Title: Protein content of a commercial human K562 cell digest by SWATH DIA [1-489 of 2936]

K562 is a human chronic myeloid leukemia line with erythroid features. Here it was used as a commercially prepared tryptic digest, spiked with heavy-labelled calibration peptides, to serve as a performance standard for label-free SWATH data-independent acquisition on a Q-TOF instrument. This profile comes from 1 µg of peptides injected on column.

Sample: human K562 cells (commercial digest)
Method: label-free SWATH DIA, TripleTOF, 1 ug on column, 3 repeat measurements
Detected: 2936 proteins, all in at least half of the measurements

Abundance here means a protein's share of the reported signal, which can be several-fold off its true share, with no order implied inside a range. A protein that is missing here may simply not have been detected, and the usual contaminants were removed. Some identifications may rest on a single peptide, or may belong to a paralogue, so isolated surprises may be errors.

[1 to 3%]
HSPA1B (Heat shock 70 kDa protein 1B)
NPM1 (Nucleophosmin)

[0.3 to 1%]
ANXA1 (Annexin A1)
ATP5F1B (ATP synthase F(1) complex subunit beta, mitochondrial)
CCT2 (T-complex protein 1 subunit beta)
CCT3 (T-complex protein 1 subunit gamma)
CCT4 (T-complex protein 1 subunit delta)
CCT8 (T-complex protein 1 subunit theta)
EEF1A1 (Elongation factor 1-alpha 1)
EEF1G (Elongation factor 1-gamma)
EIF4A1 (Eukaryotic initiation factor 4A-I)
ENO1 (Alpha-enolase)
GAPDH (Glyceraldehyde-3-phosphate dehydrogenase)
GDI2 (Rab GDP dissociation inhibitor beta)
GPI (Glucose-6-phosphate isomerase)
GSTP1 (Glutathione S-transferase P)
HNRNPA1 (Heterogeneous nuclear ribonucleoprotein A1)
HNRNPA2B1 (Heterogeneous nuclear ribonucleoproteins A2/B1)
HNRNPK (Heterogeneous nuclear ribonucleoprotein K)
HNRNPU (Heterogeneous nuclear ribonucleoprotein U)
HSP90AB1 (Heat shock protein HSP 90-beta)
HSPA8 (Heat shock cognate 71 kDa protein)
HSPD1 (60 kDa heat shock protein, mitochondrial)
HSPE1 (10 kDa heat shock protein, mitochondrial)
LDHA (L-lactate dehydrogenase A chain)
MDH2 (Malate dehydrogenase, mitochondrial)
PA2G4 (Proliferation-associated protein 2G4)
PGK1 (Phosphoglycerate kinase 1)
PKM (Pyruvate kinase PKM)
PPIA (Peptidyl-prolyl cis-trans isomerase A)
PRDX1 (Peroxiredoxin-1)
PRDX2 (Peroxiredoxin-2)
PRDX6 (Peroxiredoxin-6)
RACK1 (Small ribosomal subunit protein RACK1)
RANBP1 (Ran-specific GTPase-activating protein)
RPL22 (Large ribosomal subunit protein eL22)
RPL27 (Large ribosomal subunit protein eL27)
RPLP0 (Large ribosomal subunit protein uL10)
RPLP2 (Large ribosomal subunit protein P2)
RPS16 (Small ribosomal subunit protein uS9)
RPS28 (Small ribosomal subunit protein eS28)
SND1 (Staphylococcal nuclease domain-containing protein 1)
SSB (Lupus La protein)
TAGLN2 (Transgelin-2)
TCP1 (T-complex protein 1 subunit alpha)
TPI1 (Triosephosphate isomerase)
TRIM28 (Transcription intermediary factor 1-beta)
VIM (Vimentin)

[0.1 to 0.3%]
ACAT2 (Acetyl-CoA acetyltransferase, cytosolic)
ACTN4 (Alpha-actinin-4)
AHCY (Adenosylhomocysteinase)
AK2 (Adenylate kinase 2, mitochondrial)
ALDOA (Fructose-bisphosphate aldolase A)
ANXA2 (Annexin A2)
ASNS (Asparagine synthetase [glutamine-hydrolyzing])
ATP5F1A (ATP synthase F(1) complex subunit alpha, mitochondrial)
BANF1 (Barrier-to-autointegration factor)
BLVRB (Flavin reductase (NADPH))
CACYBP (Calcyclin-binding protein)
CALR (Calreticulin)
CAP1 (Adenylyl cyclase-associated protein 1)
CCT7 (T-complex protein 1 subunit eta)
CKB (Creatine kinase B-type)
CLTC (Clathrin heavy chain 1)
COX5A (Cytochrome c oxidase subunit 5A, mitochondrial)
CS (Citrate synthase, mitochondrial)
DARS1 (Aspartate--tRNA ligase, cytoplasmic)
DDX21 (Nucleolar RNA helicase 2)
DDX39B (Spliceosome RNA helicase DDX39B)
DDX3X (ATP-dependent RNA helicase DDX3X)
DDX5 (Probable ATP-dependent RNA helicase DDX5)
DHX9 (ATP-dependent RNA helicase A)
DUT (Deoxyuridine 5'-triphosphate nucleotidohydrolase, mitochondrial)
EEF1D (Elongation factor 1-delta)
EEF2 (Elongation factor 2)
EFTUD2 (116 kDa U5 small nuclear ribonucleoprotein component)
EIF2S1 (Eukaryotic translation initiation factor 2 subunit 1)
EIF2S3 (Eukaryotic translation initiation factor 2 subunit 3)
EIF3B (Eukaryotic translation initiation factor 3 subunit B)
EIF4A3 (Eukaryotic initiation factor 4A-III)
EIF5A (Eukaryotic translation initiation factor 5A-1)
ELAVL1 (ELAV-like protein 1)
EPRS1 (Bifunctional glutamate/proline--tRNA ligase)
ETF1 (Eukaryotic peptide chain release factor subunit 1)
FAU (Ubiquitin-like FUBI-ribosomal protein eS30 fusion protein)
FEN1 (Flap endonuclease 1)
FH (Fumarate hydratase, mitochondrial)
FLNA (Filamin-A)
FUBP1 (Far upstream element-binding protein 1)
G6PD (Glucose-6-phosphate 1-dehydrogenase)
GLO1 (Lactoylglutathione lyase)
GOT1 (Aspartate aminotransferase, cytoplasmic)
GSTO1 (Glutathione S-transferase omega-1)
HDGF (Hepatoma-derived growth factor)
HNRNPA3 (Heterogeneous nuclear ribonucleoprotein A3)
HNRNPAB (Heterogeneous nuclear ribonucleoprotein A/B)
HNRNPD (Heterogeneous nuclear ribonucleoprotein D0)
HNRNPF (Heterogeneous nuclear ribonucleoprotein F)
HNRNPH1 (Heterogeneous nuclear ribonucleoprotein H)
HNRNPL (Heterogeneous nuclear ribonucleoprotein L)
HNRNPR (Heterogeneous nuclear ribonucleoprotein R)
HSP90AA1 (Heat shock protein HSP 90-alpha)
HSPA4 (Heat shock 70 kDa protein 4)
HSPA5 (Endoplasmic reticulum chaperone BiP)
HSPA9 (Stress-70 protein, mitochondrial)
HSPB1 (Heat shock protein beta-1)
HSPH1 (Heat shock protein 105 kDa)
IARS1 (Isoleucine--tRNA ligase, cytoplasmic)
IGF2BP1 (Insulin-like growth factor 2 mRNA-binding protein 1)
ILF2 (Interleukin enhancer-binding factor 2)
ILF3 (Interleukin enhancer-binding factor 3)
IMPDH2 (Inosine-5'-monophosphate dehydrogenase 2)
KHSRP (Far upstream element-binding protein 2)
KPNA2 (Importin subunit alpha-1)
KPNB1 (Importin subunit beta-1)
KRT18 (Keratin, type I cytoskeletal 18)
LCP1 (Plastin-2)
LDHB (L-lactate dehydrogenase B chain)
LMNB1 (Lamin-B1)
MAP4 (Microtubule-associated protein 4)
MAT2A (S-adenosylmethionine synthase isoform type-2)
MATR3 (Matrin-3)
MCM2 (DNA replication licensing factor MCM2)
MCM3 (DNA replication licensing factor MCM3)
MCM7 (DNA replication licensing factor MCM7)
MDH1 (Malate dehydrogenase, cytoplasmic)
MSN (Moesin)
MTPN (Myotrophin)
NASP (Nuclear autoantigenic sperm protein)
NCL (Nucleolin)
NME2 (Nucleoside diphosphate kinase B)
NONO (Non-POU domain-containing octamer-binding protein)
NUDC (Nuclear migration protein nudC)
OAT (Ornithine aminotransferase, mitochondrial)
OLA1 (Obg-like ATPase 1)
PABPC1 (Polyadenylate-binding protein 1)
PABPC4 (Polyadenylate-binding protein 4)
PAICS (Bifunctional phosphoribosylaminoimidazole carboxylase/phosphoribosylaminoimidazole succinocarboxamide synthetase)
PARP1 (Poly [ADP-ribose] polymerase 1)
PCBP1 (Poly(rC)-binding protein 1)
PCBP2 (Poly(rC)-binding protein 2)
PCNA (Proliferating cell nuclear antigen)
PDIA3 (Protein disulfide-isomerase A3)
PEBP1 (Phosphatidylethanolamine-binding protein 1)
PGAM1 (Phosphoglycerate mutase 1)
PGD (6-phosphogluconate dehydrogenase, decarboxylating)
PHB1 (Prohibitin 1)
PHB2 (Prohibitin-2)
PHGDH (D-3-phosphoglycerate dehydrogenase)
PPA1 (Inorganic pyrophosphatase)
PSMA4 (Proteasome subunit alpha type-4)
PSMA5 (Proteasome subunit alpha type-5)
PSMA7 (Proteasome subunit alpha type-7)
PSMB2 (Proteasome subunit beta type-2)
PSMC3 (26S proteasome regulatory subunit 6A)
PSMC4 (26S proteasome regulatory subunit 6B)
PSMC6 (26S proteasome regulatory subunit 10B)
PSME3 (Proteasome activator complex subunit 3)
PTBP1 (Polypyrimidine tract-binding protein 1)
PUF60 (Poly(U)-binding-splicing factor PUF60)
RARS1 (Arginine--tRNA ligase, cytoplasmic)
RBBP4 (Histone-binding protein RBBP4)
RBBP7 (Histone-binding protein RBBP7)
RCC1 (Regulator of chromosome condensation)
RCC2 (Protein RCC2)
RPL10 (Large ribosomal subunit protein uL16)
RPL11 (Large ribosomal subunit protein uL5)
RPL12 (Large ribosomal subunit protein uL11)
RPL13 (Large ribosomal subunit protein eL13)
RPL17 (Large ribosomal subunit protein uL22)
RPL30 (Large ribosomal subunit protein eL30)
RPL4 (Large ribosomal subunit protein uL4)
RPL5 (Large ribosomal subunit protein uL18)
RPL6 (Large ribosomal subunit protein eL6)
RPL7 (Large ribosomal subunit protein uL30)
RPL9 (Large ribosomal subunit protein uL6)
RPS12 (Small ribosomal subunit protein eS12)
RPS14 (Small ribosomal subunit protein uS11)
RPS18 (Small ribosomal subunit protein uS13)
RPS20 (Small ribosomal subunit protein uS10)
RPS21 (Small ribosomal subunit protein eS21)
RPS3 (Small ribosomal subunit protein uS3)
RPS4X (Small ribosomal subunit protein eS4, X isoform)
RPS8 (Small ribosomal subunit protein eS8)
RPSA (Small ribosomal subunit protein uS2)
RUVBL1 (RuvB-like 1)
RUVBL2 (RuvB-like 2)
SERBP1 (SERPINE1 mRNA-binding protein 1)
SET (Protein SET)
SF3A1 (Splicing factor 3A subunit 1)
SF3B1 (Splicing factor 3B subunit 1)
SF3B2 (Splicing factor 3B subunit 2)
SFPQ (Splicing factor, proline- and glutamine-rich)
SHMT2 (Serine hydroxymethyltransferase, mitochondrial)
SLC25A3 (Solute carrier family 25 member 3)
SNRPB (Small nuclear ribonucleoprotein-associated proteins B and B')
SNRPD1 (Small nuclear ribonucleoprotein Sm D1)
SRSF3 (Serine/arginine-rich splicing factor 3)
ST13 (Hsc70-interacting protein)
STRAP (Serine-threonine kinase receptor-associated protein)
SYNCRIP (Heterogeneous nuclear ribonucleoprotein Q)
TALDO1 (Transaldolase)
TFRC (Transferrin receptor protein 1)
TIMM13 (Mitochondrial import inner membrane translocase subunit Tim13)
TKT (Transketolase)
TUBB4B (Tubulin beta-4B chain)
TUFM (Elongation factor Tu, mitochondrial)
U2AF2 (Splicing factor U2AF 65 kDa subunit)
UBE2L3 (Ubiquitin-conjugating enzyme E2 L3)
UROD (Uroporphyrinogen decarboxylase)
VCL (Vinculin)
VCP (Transitional endoplasmic reticulum ATPase)
VDAC2 (Non-selective voltage-gated ion channel VDAC2)
WARS1 (Tryptophan--tRNA ligase, cytoplasmic)
XRCC5 (X-ray repair cross-complementing protein 5)
YARS1 (Tyrosine--tRNA ligase, cytoplasmic)
YBX1 (Y-box-binding protein 1)
YWHAE (14-3-3 protein epsilon)
YWHAQ (14-3-3 protein theta)
YWHAZ (14-3-3 protein zeta/delta)
[ (RT-Cal protein ])

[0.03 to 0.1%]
AARS1 (Alanine--tRNA ligase, cytoplasmic)
ABCE1 (ATP-binding cassette sub-family E member 1)
ABCF2 (ATP-binding cassette sub-family F member 2)
ACADM (Medium-chain specific acyl-CoA dehydrogenase, mitochondrial)
ACLY (ATP-citrate synthase)
ACO2 (Aconitate hydratase, mitochondrial)
ACTL6A (Actin-like protein 6A)
ACTR2 (Actin-related protein 2)
ACTR3 (Actin-related protein 3)
ADH5 (Alcohol dehydrogenase class-3)
AIMP1 (Aminoacyl tRNA synthase complex-interacting multifunctional protein 1)
ALDOC (Fructose-bisphosphate aldolase C)
ALYREF (THO complex subunit 4)
ANXA5 (Annexin A5)
ATIC (Bifunctional purine biosynthesis protein ATIC)
BCLAF1 (Bcl-2-associated transcription factor 1)
BLMH (Bleomycin hydrolase)
BRIX1 (Ribosome biogenesis protein BRX1 homolog)
BTF3 (Transcription factor BTF3)
BYSL (Bystin)
CAD (Multifunctional protein CAD)
CALU (Calumenin)
CAND1 (Cullin-associated NEDD8-dissociated protein 1)
CAPNS1 (Calpain small subunit 1)
CAPZA1 (F-actin-capping protein subunit alpha-1)
CAPZB (F-actin-capping protein subunit beta)
CAT (Catalase)
CBS (Cystathionine beta-synthase)
CCAR2 (Cell cycle and apoptosis regulator protein 2)
CCT5 (T-complex protein 1 subunit epsilon)
CCT6A (T-complex protein 1 subunit zeta)
CDK1 (Cyclin-dependent kinase 1)
CFL1 (Cofilin-1)
CHORDC1 (Cysteine and histidine-rich domain-containing protein 1)
CLIC1 (Chloride intracellular channel protein 1)
CMBL (Carboxymethylenebutenolidase homolog)
CMPK1 (UMP-CMP kinase)
CORO1C (Coronin-1C)
COX6B1 (Cytochrome c oxidase subunit 6B1)
CRKL (Crk-like protein)
CRYZ (Quinone oxidoreductase)
CSDE1 (Cold shock domain-containing protein E1)
CSE1L (Exportin-2)
DAZAP1 (DAZ-associated protein 1)
DBN1 (Drebrin)
DDB1 (DNA damage-binding protein 1)
DDX1 (ATP-dependent RNA helicase DDX1)
DDX17 (Probable ATP-dependent RNA helicase DDX17)
DDX46 (Probable ATP-dependent RNA helicase DDX46)
DDX6 (Probable ATP-dependent RNA helicase DDX6)
DEK (Protein DEK)
DHX15 (ATP-dependent RNA helicase DHX15)
DNAJA1 (DnaJ homolog subfamily A member 1)
DYNC1H1 (Cytoplasmic dynein 1 heavy chain 1)
EBNA1BP2 (Probable rRNA-processing protein EBP2)
EIF3A (Eukaryotic translation initiation factor 3 subunit A)
EIF3C (Eukaryotic translation initiation factor 3 subunit C)
EIF3D (Eukaryotic translation initiation factor 3 subunit D)
EIF3E (Eukaryotic translation initiation factor 3 subunit E)
EIF3F (Eukaryotic translation initiation factor 3 subunit F)
EIF3I (Eukaryotic translation initiation factor 3 subunit I)
EIF3L (Eukaryotic translation initiation factor 3 subunit L)
EIF4B (Eukaryotic translation initiation factor 4B)
EIF4G1 (Eukaryotic translation initiation factor 4 gamma 1)
EIF4H (Eukaryotic translation initiation factor 4H)
EIF5 (Eukaryotic translation initiation factor 5)
EIF5B (Eukaryotic translation initiation factor 5B)
EIF6 (Eukaryotic translation initiation factor 6)
ESD (S-formylglutathione hydrolase)
ETFB (Electron transfer flavoprotein subunit beta)
EZR (Ezrin)
FARSB (Phenylalanine--tRNA ligase beta subunit)
FASN (Fatty acid synthase)
FERMT3 (Fermitin family homolog 3)
FKBP1A (Peptidyl-prolyl cis-trans isomerase FKBP1A)
FKBP5 (Peptidyl-prolyl cis-trans isomerase FKBP5)
G3BP1 (Ras GTPase-activating protein-binding protein 1)
GANAB (Neutral alpha-glucosidase AB)
GAPDHS (Glyceraldehyde-3-phosphate dehydrogenase, testis-specific)
GAR1 (H/ACA ribonucleoprotein complex subunit 1)
GARS1 (Glycine--tRNA ligase)
GART (Trifunctional purine biosynthetic protein adenosine-3)
GCN1 (Stalled ribosome sensor GCN1)
GLUD1 (Glutamate dehydrogenase 1, mitochondrial)
GMPS (GMP synthase [glutamine-hydrolyzing])
GNL3 (Guanine nucleotide-binding protein-like 3)
GSPT1 (Eukaryotic peptide chain release factor GTP-binding subunit ERF3A)
GSR (Glutathione reductase, mitochondrial)
GTF2I (General transcription factor II-I)
H2AZ2 (Histone H2A.V)
HADHA (Trifunctional enzyme subunit alpha, mitochondrial)
HADHB (Trifunctional enzyme subunit beta, mitochondrial)
HDAC2 (Histone deacetylase 2)
HMGCS1 (Hydroxymethylglutaryl-CoA synthase, cytoplasmic)
HNRNPA0 (Heterogeneous nuclear ribonucleoprotein A0)
HNRNPDL (Heterogeneous nuclear ribonucleoprotein D-like)
HNRNPH2 (Heterogeneous nuclear ribonucleoprotein H2)
HNRNPH3 (Heterogeneous nuclear ribonucleoprotein H3)
HNRNPUL2 (Heterogeneous nuclear ribonucleoprotein U-like protein 2)
HPRT1 (Hypoxanthine-guanine phosphoribosyltransferase)
HSD17B10 (3-hydroxyacyl-CoA dehydrogenase type-2)
HSP90B1 (Endoplasmin)
HSPA4L (Heat shock 70 kDa protein 4L)
IDH1 (Isocitrate dehydrogenase [NADP] cytoplasmic)
IMMT (MICOS complex subunit MIC60)
IPO5 (Importin-5)
IPO7 (Importin-7)
JPT2 (Jupiter microtubule associated homolog 2)
KARS1 (Lysine--tRNA ligase)
KIF2C (Kinesin-like protein KIF2C)
KRT19 (Keratin, type I cytoskeletal 19)
KRT8 (Keratin, type II cytoskeletal 8)
LARP1 (La-related protein 1)
LMNA (Prelamin-A/C)
LONP1 (Lon protease homolog, mitochondrial)
LRPPRC (Leucine-rich PPR motif-containing protein, mitochondrial)
LRRC47 (Leucine-rich repeat-containing protein 47)
LUC7L2 (Putative RNA-binding protein Luc7-like 2)
MAGOHB (Protein mago nashi homolog 2)
MAPK1 (Mitogen-activated protein kinase 1)
MAPRE1 (Microtubule-associated protein RP/EB family member 1)
MCM4 (DNA replication licensing factor MCM4)
MCM5 (DNA replication licensing factor MCM5)
MCM6 (DNA replication licensing factor MCM6)
MPP1 (55 kDa erythrocyte membrane protein)
MRTO4 (mRNA turnover protein 4 homolog)
MSH2 (DNA mismatch repair protein Msh2)
MYL12A (Myosin regulatory light chain 12A)
MYL4 (Myosin light chain 4)
NANS (N-acetylneuraminate-9-phosphate synthase)
NAP1L4 (Nucleosome assembly protein 1-like 4)
NAPA (Alpha-soluble NSF attachment protein)
NARS1 (Asparagine--tRNA ligase, cytoplasmic)
NDUFA8 (NADH dehydrogenase [ubiquinone] 1 alpha subcomplex subunit 8)
NSUN2 (RNA cytosine C(5)-methyltransferase NSUN2)
NUDT21 (Cleavage and polyadenylation specificity factor subunit 5)
NUP155 (Nuclear pore complex protein Nup155)
NUP214 (Nuclear pore complex protein Nup214)
NUP93 (Nuclear pore complex protein Nup93)
P4HB (Protein disulfide-isomerase)
PAFAH1B3 (Platelet-activating factor acetylhydrolase IB subunit alpha1)
PAGE5 (P antigen family member 5)
PAK2 (Serine/threonine-protein kinase PAK 2)
PARK7 (Parkinson disease protein 7)
PCMT1 (Protein-L-isoaspartate(D-aspartate) O-methyltransferase)
PCNP (PEST proteolytic signal-containing nuclear protein)
PDCD5 (Programmed cell death protein 5)
PDCD6 (Programmed cell death protein 6)
PDCD6IP (Programmed cell death 6-interacting protein)
PDHB (Pyruvate dehydrogenase E1 component subunit beta, mitochondrial)
PDIA4 (Protein disulfide-isomerase A4)
PDIA6 (Protein disulfide-isomerase A6)
PFKP (ATP-dependent 6-phosphofructokinase, platelet type)
PFN1 (Profilin-1)
PLIN3 (Perilipin-3)
PNN (Pinin)
PNP (Purine nucleoside phosphorylase)
PPIH (Peptidyl-prolyl cis-trans isomerase H)
PPP2R1A (Serine/threonine-protein phosphatase 2A 65 kDa regulatory subunit A alpha isoform)
PPP2R2A (Serine/threonine-protein phosphatase 2A 55 kDa regulatory subunit B alpha isoform)
PRDX5 (Peroxiredoxin-5, mitochondrial)
PRKDC (DNA-dependent protein kinase catalytic subunit)
PRMT1 (Protein arginine N-methyltransferase 1)
PRPF8 (Pre-mRNA-processing-splicing factor 8)
PSAT1 (Phosphoserine aminotransferase)
PSMA1 (Proteasome subunit alpha type-1)
PSMA2 (Proteasome subunit alpha type-2)
PSMB1 (Proteasome subunit beta type-1)
PSMB5 (Proteasome subunit beta type-5)
PSMB7 (Proteasome subunit beta type-7)
PSMD11 (26S proteasome non-ATPase regulatory subunit 11)
PSMD14 (26S proteasome non-ATPase regulatory subunit 14)
PSMD2 (26S proteasome non-ATPase regulatory subunit 2)
PSMD3 (26S proteasome non-ATPase regulatory subunit 3)
PSMD4 (26S proteasome non-ATPase regulatory subunit 4)
PSMD5 (26S proteasome non-ATPase regulatory subunit 5)
PSMD6 (26S proteasome non-ATPase regulatory subunit 6)
PYCR1 (Pyrroline-5-carboxylate reductase 1, mitochondrial)
QARS1 (Glutamine--tRNA ligase)
RAB11B (Ras-related protein Rab-11B)
RAB7A (Ras-related protein Rab-7a)
RANGAP1 (Ran GTPase-activating protein 1)
RBM12 (RNA-binding protein 12)
RBM3 (RNA-binding protein 3)
RBM39 (RNA-binding protein 39)
RFC4 (Replication factor C subunit 4)
RNH1 (Ribonuclease inhibitor)
RNPS1 (RNA-binding protein with serine-rich domain 1)
RPA3 (Replication protein A 14 kDa subunit)
RPL18A (Large ribosomal subunit protein eL20)
RPL23 (Large ribosomal subunit protein uL14)
RPL23A (Large ribosomal subunit protein uL23)
RPL24 (Large ribosomal subunit protein eL24)
RPL27A (Large ribosomal subunit protein uL15)
RPL29 (Large ribosomal subunit protein eL29)
RPL3 (Large ribosomal subunit protein uL3)
RPL35 (Large ribosomal subunit protein uL29)
RPL36 (Large ribosomal subunit protein eL36)
RPL8 (Large ribosomal subunit protein uL2)
RPS11 (Small ribosomal subunit protein uS17)
RPS2 (Small ribosomal subunit protein uS5)
RPS24 (Small ribosomal subunit protein eS24)
RPS25 (Small ribosomal subunit protein eS25)
RPS27 (Small ribosomal subunit protein eS27)
RPS6 (Small ribosomal subunit protein eS6)
RPS9 (Small ribosomal subunit protein uS4)
RTCB (RNA-splicing ligase RtcB homolog)
SARS1 (Serine--tRNA ligase, cytoplasmic)
SEC13 (Protein SEC13 homolog)
SEC31A (Protein transport protein Sec31A)
SERPINB6 (Serpin B6)
SF1 (Splicing factor 1)
SF3A2 (Splicing factor 3A subunit 2)
SF3A3 (Splicing factor 3A subunit 3)
SF3B3 (Splicing factor 3B subunit 3)
SLC25A5 (ADP/ATP translocase 2)
SNAP29 (Synaptosomal-associated protein 29)
SNCG (Gamma-synuclein)
SNRNP200 (U5 small nuclear ribonucleoprotein 200 kDa helicase)
SNRNP40 (U5 small nuclear ribonucleoprotein 40 kDa protein)
SNRNP70 (U1 small nuclear ribonucleoprotein 70 kDa)
SNRPD2 (Small nuclear ribonucleoprotein Sm D2)
SNRPF (Small nuclear ribonucleoprotein F)
SNRPG (Small nuclear ribonucleoprotein G)
SNU13 (NHP2-like protein 1)
SNX3 (Sorting nexin-3)
SRRT (Serrate RNA effector molecule homolog)
SRSF1 (Serine/arginine-rich splicing factor 1)
SRSF2 (Serine/arginine-rich splicing factor 2)
SRSF9 (Serine/arginine-rich splicing factor 9)
SSBP1 (Single-stranded DNA-binding protein, mitochondrial)
STIP1 (Stress-induced-phosphoprotein 1)
SUPT6H (Transcription elongation factor SPT6)
TBCA (Tubulin-specific chaperone A)
TBL3 (Transducin beta-like protein 3)
TCERG1 (Transcription elongation regulator 1)
TCOF1 (Treacle protein)
TK1 (Thymidine kinase, cytosolic)
TLN1 (Talin-1)
TPD52L2 (Tumor protein D54)
TPR (Nucleoprotein TPR)
TRAP1 (Heat shock protein 75 kDa, mitochondrial)
TSN (Translin)
TUBB6 (Tubulin beta-6 chain)
TXNL1 (Thioredoxin-like protein 1)
TXNRD1 (Thioredoxin reductase 1, cytoplasmic)
U2AF1 (Splicing factor U2AF 35 kDa subunit)
UAP1 (UDP-N-acetylhexosamine pyrophosphorylase)
UBA1 (Ubiquitin-like modifier-activating enzyme 1)
UBA2 (SUMO-activating enzyme subunit 2)
UBE2K (Ubiquitin-conjugating enzyme E2 K)
UBE2N (Ubiquitin-conjugating enzyme E2 N)
UCHL3 (Ubiquitin carboxyl-terminal hydrolase isozyme L3)
UCHL5 (Ubiquitin carboxyl-terminal hydrolase isozyme L5)
UQCRC2 (Cytochrome b-c1 complex subunit 2, mitochondrial)
USP14 (Ubiquitin carboxyl-terminal hydrolase 14)
USP15 (Ubiquitin carboxyl-terminal hydrolase 15)
VARS1 (Valine--tRNA ligase)
VAT1 (Synaptic vesicle membrane protein VAT-1 homolog)
VDAC1 (Non-selective voltage-gated ion channel VDAC1)
WDR1 (WD repeat-containing protein 1)
WDR12 (Ribosome biogenesis protein WDR12)
WDR77 (Methylosome protein WDR77)
XPO1 (Exportin-1)
XRCC6 (X-ray repair cross-complementing protein 6)
YWHAG (14-3-3 protein gamma)
YWHAH (14-3-3 protein eta)
ZC3H4 (Zinc finger CCCH domain-containing protein 4)

Chaperones rank near the top, including HSP70 family members and several subunits of the TRiC/CCT chaperonin, together with glycolytic enzymes. The transferrin receptor (TFRC) and flavin reductase (BLVRB) are also prominent, which fits the erythroid character of this line.